**P0498E12.110, Band 7 protein in Oryza sativa**

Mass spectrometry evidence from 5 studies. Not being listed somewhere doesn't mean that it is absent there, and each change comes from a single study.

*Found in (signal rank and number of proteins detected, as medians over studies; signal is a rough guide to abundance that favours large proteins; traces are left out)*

* seed | rank 710 of 6000 (1 study)
* cultured cells | rank 550 of 1900 (1 study)
* seedling | rank 2800 of 4200 (1 study)
* leaf | rank 3800 of 7800 (3 studies, 1200 to 4300)

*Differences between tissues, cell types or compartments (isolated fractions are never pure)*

* seed vs leaf [Oryza sativa]: 2.3x higher (n=3)